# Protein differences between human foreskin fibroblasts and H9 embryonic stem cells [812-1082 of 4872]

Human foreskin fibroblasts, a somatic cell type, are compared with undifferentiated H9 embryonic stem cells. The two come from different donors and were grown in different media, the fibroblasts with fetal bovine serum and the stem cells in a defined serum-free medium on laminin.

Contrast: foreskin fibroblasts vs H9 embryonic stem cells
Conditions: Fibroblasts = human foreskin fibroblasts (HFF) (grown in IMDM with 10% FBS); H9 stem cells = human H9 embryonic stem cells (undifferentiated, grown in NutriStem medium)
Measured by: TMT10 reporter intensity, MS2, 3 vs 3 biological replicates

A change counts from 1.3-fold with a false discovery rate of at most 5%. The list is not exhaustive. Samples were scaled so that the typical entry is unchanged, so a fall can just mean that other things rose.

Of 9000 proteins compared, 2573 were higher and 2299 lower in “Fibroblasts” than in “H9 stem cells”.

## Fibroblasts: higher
BCAP29 (B-cell receptor-associated protein 29): 3.1-fold, 3/3 agree
CTBS (Di-N-acetylchitobiase): 3-fold, 3/3 agree
DHDDS (Dehydrodolichyl diphosphate synthase complex subunit DHDDS): 3-fold, 3/3 agree
SNRNP35 (U11/U12 small nuclear ribonucleoprotein 35 kDa protein): 3-fold, 3/3 agree
SFXN3 (Sideroflexin-3): 3-fold, 3/3 agree
ANXA6 (Annexin A6): 3-fold, 3/3 agree
RGS10 (Regulator of G-protein signaling 10): 3-fold, 3/3 agree
NHERF2 (Na(+)/H(+) exchange regulatory cofactor NHE-RF2): 3-fold, 3/3 agree
DGKA (Diacylglycerol kinase alpha): 3-fold, 3/3 agree
GSTK1 (Glutathione S-transferase kappa 1): 3-fold, 3/3 agree
PNPO (Pyridoxine-5'-phosphate oxidase): 3-fold, 3/3 agree
CNTRL (Centriolin): 3-fold, 3/3 agree
INF2 (Inverted formin-2): 3-fold, 3/3 agree
SLC16A7 (Monocarboxylate transporter 2): 3-fold, 3/3 agree
ZEB1 (Zinc finger E-box-binding homeobox 1): 3-fold, 3/3 agree
COL12A1 (Collagen alpha-1(XII) chain): 3-fold, 3/3 agree
TAGLN2 (Transgelin-2): 3-fold, 3/3 agree
RND3 (Rho-related GTP-binding protein RhoE): 3-fold, 3/3 agree
ACSL1 (Long-chain-fatty-acid--CoA ligase 1): 3-fold, 3/3 agree
RAB11FIP5 (Rab11 family-interacting protein 5): 3-fold, 3/3 agree
SEMA3C (Semaphorin-3C): 3-fold, 3/3 agree
APOBEC3C (DNA dC->dU-editing enzyme APOBEC-3C): 3-fold, 3/3 agree
TNFRSF12A (Tumor necrosis factor receptor superfamily member 12A): 3-fold, 3/3 agree
NFASC (Neurofascin): 3-fold, 3/3 agree
MROH1 (Maestro heat-like repeat-containing protein family member 1): 3-fold, 3/3 agree
CDC42EP3 (Cdc42 effector protein 3): 3-fold, 3/3 agree
ABHD14B (Putative protein-lysine deacylase ABHD14B): 3-fold, 3/3 agree
STX2 (Syntaxin-2): 3-fold, 3/3 agree
FKBP7 (Peptidyl-prolyl cis-trans isomerase FKBP7): 3-fold, 3/3 agree
PRKCE (Protein kinase C epsilon type): 3-fold, 3/3 agree
PEA15 (Astrocytic phosphoprotein PEA-15): 3-fold, 3/3 agree
FZD6 (Frizzled-6): 3-fold, 3/3 agree
RAB22A (Ras-related protein Rab-22A): 3-fold, 3/3 agree
CYB5R3 (NADH-cytochrome b5 reductase 3): 3-fold, 3/3 agree
RHOBTB3 (Rho-related BTB domain-containing protein 3): 3-fold, 3/3 agree
APOL2 (Apolipoprotein L2): 3-fold, 3/3 agree
TRNP1 (TMF-regulated nuclear protein 1): 3-fold, 3/3 agree
CCDC71L (Coiled-coil domain-containing protein 71L): 3-fold, 3/3 agree
PEX12 (Peroxisome assembly protein 12): 3-fold, 3/3 agree
RAB3A (Ras-related protein Rab-3A): 3-fold, 3/3 agree
TPM1: 2.9-fold, 3/3 agree
SIL1 (Nucleotide exchange factor SIL1): 2.9-fold, 3/3 agree
ARHGAP29 (Rho GTPase-activating protein 29): 2.9-fold, 3/3 agree
LOXL2 (Lysyl oxidase homolog 2): 2.9-fold, 3/3 agree
RETSAT (All-trans-retinol 13,14-reductase): 2.9-fold, 3/3 agree
CMTM3 (CKLF-like MARVEL transmembrane domain-containing protein 3): 2.9-fold, 3/3 agree
FGF2 (Fibroblast growth factor 2): 2.9-fold, 3/3 agree
ETHE1 (Persulfide dioxygenase ETHE1, mitochondrial): 2.9-fold, 3/3 agree
SMYD2 (N-lysine methyltransferase SMYD2): 2.9-fold, 3/3 agree
MICAL2 ([F-actin]-monooxygenase MICAL2): 2.9-fold, 3/3 agree
TCIRG1 (V-type proton ATPase 116 kDa subunit a 3): 2.9-fold, 3/3 agree
COMT (Catechol O-methyltransferase): 2.9-fold, 3/3 agree
TRIM16 (Tripartite motif-containing protein 16): 2.9-fold, 3/3 agree
MASP1 (Mannan-binding lectin serine protease 1): 2.9-fold, 3/3 agree
DPYD (Dihydropyrimidine dehydrogenase [NADP(+)]): 2.9-fold, 3/3 agree
LRRFIP1 (Leucine-rich repeat flightless-interacting protein 1): 2.9-fold, 3/3 agree
GBA1 (Lysosomal acid glucosylceramidase): 2.9-fold, 3/3 agree
HEG1 (Protein HEG homolog 1): 2.9-fold, 3/3 agree
NR2F2 (COUP transcription factor 2): 2.9-fold, 3/3 agree
AGPAT3 (1-acyl-sn-glycerol-3-phosphate acyltransferase gamma): 2.9-fold, 3/3 agree
CAPNS1 (Calpain small subunit 1): 2.9-fold, 3/3 agree
THBS4 (Thrombospondin-4): 2.9-fold, 3/3 agree
PALM2AKAP2 (PALM2-AKAP2 fusion protein): 2.9-fold, 3/3 agree
CRYAB (Alpha-crystallin B chain): 2.9-fold, 3/3 agree
MYADM (Myeloid-associated differentiation marker): 2.9-fold, 3/3 agree
GINM1 (Glycoprotein integral membrane protein 1): 2.9-fold, 3/3 agree
LOX (Protein-lysine 6-oxidase): 2.9-fold, 3/3 agree
GNS (N-acetylglucosamine-6-sulfatase): 2.9-fold, 3/3 agree
PTGES (Prostaglandin E synthase): 2.9-fold, 3/3 agree
IDUA (Alpha-L-iduronidase): 2.9-fold, 3/3 agree
NR2F1 (COUP transcription factor 1): 2.9-fold, 3/3 agree
CTSA (Lysosomal protective protein): 2.9-fold, 3/3 agree
PPP1R18 (Phostensin): 2.9-fold, 3/3 agree
PLOD3 (Multifunctional procollagen lysine hydroxylase and glycosyltransferase LH3): 2.9-fold, 3/3 agree
EPS8 (Epidermal growth factor receptor kinase substrate 8): 2.9-fold, 3/3 agree
DES (Desmin): 2.9-fold, 3/3 agree
CD151 (CD151 antigen): 2.9-fold, 3/3 agree
SRGAP1 (SLIT-ROBO Rho GTPase-activating protein 1): 2.9-fold, 3/3 agree
AFAP1 (Actin filament-associated protein 1): 2.8-fold, 3/3 agree
CASP1/CARD16 (Caspase-1): 2.8-fold, 3/3 agree
S100A3 (Protein S100-A3): 2.8-fold, 3/3 agree
TBC1D8B (TBC1 domain family member 8B): 2.8-fold, 3/3 agree
VAMP3 (Vesicle-associated membrane protein 3): 2.8-fold, 3/3 agree
STC2 (Stanniocalcin-2): 2.8-fold, 3/3 agree
SOAT1 (Sterol O-acyltransferase 1): 2.8-fold, 3/3 agree
MYH9 (Myosin-9): 2.8-fold, 3/3 agree
TMSB4X (Thymosin beta-4): 2.8-fold, 3/3 agree
RALGAPA1 (Ral GTPase-activating protein subunit alpha-1): 2.8-fold, 3/3 agree
RUFY2 (RUN and FYVE domain-containing protein 2): 2.8-fold, 3/3 agree
SNX9 (Sorting nexin-9): 2.8-fold, 3/3 agree
P4HB (Protein disulfide-isomerase): 2.8-fold, 3/3 agree
PHLDA3 (Pleckstrin homology-like domain family A member 3): 2.8-fold, 3/3 agree
ENDOD1 (Endonuclease domain-containing 1 protein): 2.8-fold, 3/3 agree
PDLIM4 (PDZ and LIM domain protein 4): 2.8-fold, 3/3 agree
PLIN3 (Perilipin-3): 2.8-fold, 3/3 agree
RUNX1 (Runt-related transcription factor 1): 2.8-fold, 3/3 agree
JAK1 (Tyrosine-protein kinase JAK1): 2.8-fold, 3/3 agree
SLC35F6 (Solute carrier family 35 member F6): 2.8-fold, 3/3 agree
RECK (Reversion-inducing cysteine-rich protein with Kazal motifs): 2.8-fold, 3/3 agree
GNG12 (Guanine nucleotide-binding protein G(I)/G(S)/G(O) subunit gamma-12): 2.8-fold, 3/3 agree
RELA (Transcription factor p65): 2.8-fold, 3/3 agree
EML2 (Echinoderm microtubule-associated protein-like 2): 2.8-fold, 3/3 agree
TNS2 (Tensin-2): 2.8-fold, 3/3 agree
ARHGEF12 (Rho guanine nucleotide exchange factor 12): 2.8-fold, 3/3 agree
PARP10 (Protein mono-ADP-ribosyltransferase PARP10): 2.8-fold, 3/3 agree
IAH1 (Isoamyl acetate-hydrolyzing esterase 1 homolog): 2.8-fold, 3/3 agree
MYO1C (Unconventional myosin-Ic): 2.8-fold, 3/3 agree
MPRIP (Myosin phosphatase Rho-interacting protein): 2.8-fold, 3/3 agree
FAT4 (Protocadherin Fat 4): 2.8-fold, 3/3 agree
ZNF33A (Zinc finger protein 33A): 2.8-fold, 3/3 agree
P4HA1 (Prolyl 4-hydroxylase subunit alpha-1): 2.8-fold, 3/3 agree
ACTA2 (Actin, aortic smooth muscle): 2.8-fold, 3/3 agree
QSOX1 (Sulfhydryl oxidase 1): 2.8-fold, 3/3 agree
BAG3 (BAG family molecular chaperone regulator 3): 2.8-fold, 3/3 agree
SCD5 (Stearoyl-CoA desaturase 5): 2.8-fold, 3/3 agree
STK10 (Serine/threonine-protein kinase 10): 2.8-fold, 3/3 agree
PALLD (Palladin): 2.7-fold, 3/3 agree
NFKB1 (Nuclear factor NF-kappa-B p105 subunit): 2.7-fold, 3/3 agree
NAP1L5 (Nucleosome assembly protein 1-like 5): 2.7-fold, 3/3 agree
STEAP1 (STEAP1 protein): 2.7-fold, 3/3 agree
CSF1 (Macrophage colony-stimulating factor 1): 2.7-fold, 3/3 agree
GOLGA3 (Golgin subfamily A member 3): 2.7-fold, 3/3 agree
HLA-B (HLA class I histocompatibility antigen, B alpha chain): 2.7-fold, 3/3 agree
RASSF1 (Ras association domain-containing protein 1): 2.7-fold, 3/3 agree
EPHB3 (Ephrin type-B receptor 3): 2.7-fold, 3/3 agree
GNPDA2 (Glucosamine-6-phosphate deaminase 2): 2.7-fold, 3/3 agree
PRSS12 (Neurotrypsin): 2.7-fold, 3/3 agree
NCOA7 (Nuclear receptor coactivator 7): 2.7-fold, 3/3 agree
TRPV2 (Transient receptor potential cation channel subfamily V member 2): 2.7-fold, 3/3 agree
CPPED1 (Serine/threonine-protein phosphatase CPPED1): 2.7-fold, 3/3 agree
AXL (Tyrosine-protein kinase receptor UFO): 2.7-fold, 3/3 agree
ICA1L (Islet cell autoantigen 1-like protein): 2.7-fold, 3/3 agree
ARHGAP22 (Rho GTPase-activating protein 22): 2.7-fold, 3/3 agree
GAS2L1 (GAS2-like protein 1): 2.7-fold, 3/3 agree
ACTN4 (Alpha-actinin-4): 2.7-fold, 3/3 agree

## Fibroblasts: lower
CECR2 (Chromatin remodeling regulator CECR2): 2-fold, 3/3 agree
ZCCHC10 (Zinc finger CCHC domain-containing protein 10): 2-fold, 3/3 agree
POU2F1 (POU domain, class 2, transcription factor 1): 2-fold, 3/3 agree
HAT1 (Histone acetyltransferase type B catalytic subunit): 2-fold, 3/3 agree
LPCAT3 (Lysophospholipid acyltransferase 5): 2-fold, 3/3 agree
LUC7L (Putative RNA-binding protein Luc7-like 1): 2-fold, 3/3 agree
U2AF1 (Splicing factor U2AF 35 kDa subunit): 2-fold, 3/3 agree
SLC2A3/SLC2A14 (Solute carrier family 2, facilitated glucose transporter member 3): 2-fold, 3/3 agree
PRKCZ (Protein kinase C zeta type): 2-fold, 3/3 agree
FAAH (Fatty-acid amide hydrolase 1): 2-fold, 3/3 agree
FABP3 (Fatty acid-binding protein, heart): 1.9-fold, 3/3 agree
VAT1L (Synaptic vesicle membrane protein VAT-1 homolog-like): 1.9-fold, 3/3 agree
SLC25A21 (Mitochondrial 2-oxodicarboxylate carrier): 1.9-fold, 3/3 agree
TPGS1 (Tubulin polyglutamylase complex subunit 1): 1.9-fold, 3/3 agree
KCTD15 (BTB/POZ domain-containing protein KCTD15): 1.9-fold, 3/3 agree
FAM234B (Protein FAM234B): 1.9-fold, 3/3 agree
DCUN1D5 (DCN1-like protein 5): 1.9-fold, 3/3 agree
METTL5 (rRNA N(6)-adenosine-methyltransferase METTL5): 1.9-fold, 3/3 agree
XIRP2 (Xin actin-binding repeat-containing protein 2): 1.9-fold, 3/3 agree
FLVCR1 (Choline/ethanolamine transporter FLVCR1): 1.9-fold, 3/3 agree
RAC3 (Ras-related C3 botulinum toxin substrate 3): 1.9-fold, 3/3 agree
ADGRL2 (Adhesion G protein-coupled receptor L2): 1.9-fold, 3/3 agree
ST6GAL1 (Beta-galactoside alpha-2,6-sialyltransferase 1): 1.9-fold, 3/3 agree
FABP5 (Fatty acid-binding protein 5): 1.9-fold, 3/3 agree
KLHDC3 (Kelch domain-containing protein 3): 1.9-fold, 3/3 agree
MTA3 (Metastasis-associated protein MTA3): 1.9-fold, 3/3 agree
MELK (Maternal embryonic leucine zipper kinase): 1.9-fold, 3/3 agree
ORC4 (Origin recognition complex subunit 4): 1.9-fold, 3/3 agree
ECHS1 (Enoyl-CoA hydratase, mitochondrial): 1.9-fold, 3/3 agree
ZNF768 (Zinc finger protein 768): 1.9-fold, 3/3 agree
MORF4L1 (Mortality factor 4-like protein 1): 1.9-fold, 3/3 agree
QSER1 (Glutamine and serine-rich protein 1): 1.9-fold, 3/3 agree
PMAIP1 (Phorbol-12-myristate-13-acetate-induced protein 1): 1.9-fold, 3/3 agree
MCM6 (DNA replication licensing factor MCM6): 1.9-fold, 3/3 agree
GLMN (Glomulin): 1.9-fold, 3/3 agree
SMARCA4 (SWI/SNF-related matrix-associated actin-dependent regulator of chromatin subfamily A member 4): 1.9-fold, 3/3 agree
SUPT16H (FACT complex subunit SPT16): 1.9-fold, 3/3 agree
UNG (Uracil-DNA glycosylase): 1.9-fold, 3/3 agree
RBM4 (RNA-binding protein 4): 1.9-fold, 3/3 agree
BUB1B (Mitotic checkpoint serine/threonine-protein kinase BUB1 beta): 1.9-fold, 3/3 agree
RAB39B (Ras-related protein Rab-39B): 1.9-fold, 3/3 agree
ZFP82 (Zinc finger protein 82 homolog): 1.9-fold, 3/3 agree
MIS18BP1 (Mis18-binding protein 1): 1.9-fold, 3/3 agree
BPTF (Nucleosome-remodeling factor subunit BPTF): 1.9-fold, 3/3 agree
SEMA4D (Semaphorin-4D): 1.9-fold, 3/3 agree
HMGCR (3-hydroxy-3-methylglutaryl-coenzyme A reductase): 1.9-fold, 3/3 agree
SORBS1 (Sorbin and SH3 domain-containing protein 1): 1.9-fold, 3/3 agree
SLC5A6 (Sodium-dependent multivitamin transporter): 1.9-fold, 3/3 agree
TCF7L2 (Transcription factor 7-like 2): 1.9-fold, 3/3 agree
METTL18 (Histidine protein methyltransferase 1 homolog): 1.9-fold, 3/3 agree
PTPRZ1 (Receptor-type tyrosine-protein phosphatase zeta): 1.9-fold, 3/3 agree
ING5 (Inhibitor of growth protein 5): 1.9-fold, 3/3 agree
H3-3A/H3-5 (Histone H3.3): 1.9-fold, 3/3 agree
ERVMER34-1 (Endogenous retroviral envelope protein HEMO): 1.9-fold, 3/3 agree
KLHL4 (Kelch-like protein 4): 1.9-fold, 3/3 agree
NSMCE4A (Non-structural maintenance of chromosomes element 4 homolog A): 1.9-fold, 3/3 agree
TSEN54 (tRNA-splicing endonuclease subunit Sen54): 1.9-fold, 3/3 agree
FADS1 (Acyl-CoA (8-3)-desaturase): 1.9-fold, 3/3 agree
PSAT1 (Phosphoserine aminotransferase): 1.9-fold, 3/3 agree
PARP2 (Poly [ADP-ribose] polymerase 2): 1.9-fold, 3/3 agree
ZNF737 (Zinc finger protein 737): 1.9-fold, 3/3 agree
DCAF12L1 (DDB1- and CUL4-associated factor 12-like protein 1): 1.9-fold, 3/3 agree
UBE2C (Ubiquitin-conjugating enzyme E2 C): 1.9-fold, 3/3 agree
SORT1 (Sortilin): 1.9-fold, 3/3 agree
SRSF7 (Serine/arginine-rich splicing factor 7): 1.9-fold, 3/3 agree
HAPLN3 (Hyaluronan and proteoglycan link protein 3): 1.9-fold, 3/3 agree
TCEAL8 (Transcription elongation factor A protein-like 8): 1.9-fold, 3/3 agree
PAICS (Bifunctional phosphoribosylaminoimidazole carboxylase/phosphoribosylaminoimidazole succinocarboxamide synthetase): 1.9-fold, 3/3 agree
ZNF668 (Zinc finger protein 668): 1.9-fold, 3/3 agree
NAF1 (H/ACA ribonucleoprotein complex non-core subunit NAF1): 1.9-fold, 3/3 agree
MLH1 (DNA mismatch repair protein Mlh1): 1.9-fold, 3/3 agree
IQGAP2 (Ras GTPase-activating-like protein IQGAP2): 1.9-fold, 3/3 agree
RPUSD4 (Pseudouridylate synthase RPUSD4, mitochondrial): 1.9-fold, 3/3 agree
AZGP1 (Zinc-alpha-2-glycoprotein): 1.9-fold, 3/3 agree
TLE1 (Transducin-like enhancer protein 1): 1.9-fold, 3/3 agree
ACACA (Acetyl-CoA carboxylase 1): 1.9-fold, 3/3 agree
PRELID1 (PRELI domain-containing protein 1, mitochondrial): 1.9-fold, 3/3 agree
KIAA0319L (Dyslexia-associated protein KIAA0319-like protein): 1.9-fold, 3/3 agree
ACTN4: 1.9-fold, 3/3 agree
ACAD8 (Isobutyryl-CoA dehydrogenase, mitochondrial): 1.9-fold, 3/3 agree
SLC38A5 (Sodium-coupled neutral amino acid transporter 5): 1.9-fold, 3/3 agree
SMARCAD1 (SWI/SNF-related matrix-associated actin-dependent regulator of chromatin subfamily A containing DEAD/H box 1): 1.9-fold, 3/3 agree
NECTIN1 (Nectin-1): 1.9-fold, 3/3 agree
SUPT3H (Transcription initiation protein SPT3 homolog): 1.9-fold, 3/3 agree
YEATS4 (YEATS domain-containing protein 4): 1.9-fold, 3/3 agree
SMS (Spermine synthase): 1.9-fold, 3/3 agree
KIF4A (Chromosome-associated kinesin KIF4A): 1.9-fold, 3/3 agree
NABP2 (SOSS complex subunit B1): 1.9-fold, 3/3 agree
LARGE2 (Xylosyl- and glucuronyltransferase LARGE2): 1.9-fold, 3/3 agree
ZMYM4 (Zinc finger MYM-type protein 4): 1.9-fold, 3/3 agree
EPHA7 (Ephrin type-A receptor 7): 1.9-fold, 3/3 agree
TARS1 (Threonine--tRNA ligase 1, cytoplasmic): 1.9-fold, 3/3 agree
PGM2L1 (Glucose 1,6-bisphosphate synthase): 1.9-fold, 3/3 agree
CTH (Cystathionine gamma-lyase): 1.9-fold, 3/3 agree
LRBA (Lipopolysaccharide-responsive and beige-like anchor protein): 1.9-fold, 3/3 agree
KRT8 (Keratin, type II cytoskeletal 8): 1.9-fold, 3/3 agree
FAM83F (Protein FAM83F): 1.9-fold, 3/3 agree
HSD11B2 (11-beta-hydroxysteroid dehydrogenase type 2): 1.9-fold, 3/3 agree
PHF23 (PHD finger protein 23): 1.9-fold, 3/3 agree
ALKBH2 (DNA oxidative demethylase ALKBH2): 1.9-fold, 3/3 agree
SAAL1 (Protein SAAL1): 1.9-fold, 3/3 agree
ZNF217 (Zinc finger protein 217): 1.9-fold, 3/3 agree
KIF1A (Kinesin-like protein KIF1A): 1.9-fold, 3/3 agree
CISD1 (CDGSH iron-sulfur domain-containing protein 1): 1.9-fold, 3/3 agree
RBBP7 (Histone-binding protein RBBP7): 1.9-fold, 3/3 agree
CBS (Cystathionine beta-synthase): 1.9-fold, 3/3 agree
CLK1 (Dual specificity protein kinase CLK1): 1.9-fold, 3/3 agree
HSPD1 (60 kDa heat shock protein, mitochondrial): 1.9-fold, 3/3 agree
MT1H (Metallothionein-1H): 1.9-fold, 3/3 agree
DDX5 (Probable ATP-dependent RNA helicase DDX5): 1.9-fold, 3/3 agree
MCM5 (DNA replication licensing factor MCM5): 1.9-fold, 3/3 agree
TDG (G/T mismatch-specific thymine DNA glycosylase): 1.9-fold, 3/3 agree
PALS2 (Protein PALS2): 1.9-fold, 3/3 agree
ZBTB9 (Zinc finger and BTB domain-containing protein 9): 1.9-fold, 3/3 agree
TTK (Dual specificity protein kinase TTK): 1.9-fold, 3/3 agree
LIMK2 (LIM domain kinase 2): 1.9-fold, 3/3 agree
ITM2C (Integral membrane protein 2C): 1.9-fold, 3/3 agree
HSF2 (Heat shock factor protein 2): 1.9-fold, 3/3 agree
PHC1 (Polyhomeotic-like protein 1): 1.9-fold, 3/3 agree
QTRT2 (Queuine tRNA-ribosyltransferase accessory subunit 2): 1.9-fold, 3/3 agree
CMIP (C-Maf-inducing protein): 1.9-fold, 3/3 agree
RBMXL1 (RNA binding motif protein, X-linked-like-1): 1.8-fold, 3/3 agree
HNRNPDL (Heterogeneous nuclear ribonucleoprotein D-like): 1.8-fold, 3/3 agree
ARVCF (Splicing regulator ARVCF): 1.8-fold, 3/3 agree
SYN1 (Synapsin-1): 1.8-fold, 3/3 agree
EXO1 (Exonuclease 1): 1.8-fold, 3/3 agree
TNFRSF10A (Tumor necrosis factor receptor superfamily member 10A): 1.8-fold, 3/3 agree
GPT2 (Alanine aminotransferase 2): 1.8-fold, 3/3 agree
ZNF664 (Zinc finger protein 664): 1.8-fold, 3/3 agree
TEX10 (Testis-expressed protein 10): 1.8-fold, 3/3 agree
EEF1A2 (Elongation factor 1-alpha 2): 1.8-fold, 3/3 agree
PRIM2 (DNA primase large subunit): 1.8-fold, 3/3 agree
ANK3 (Ankyrin-3): 1.8-fold, 3/3 agree
ACVR2A (Activin receptor type-2A): 1.8-fold, 3/3 agree
DHRS13 (Dehydrogenase/reductase SDR family member 13): 1.8-fold, 3/3 agree
CALM3/CALM2/CALM1 (Calmodulin-3): 1.8-fold, 3/3 agree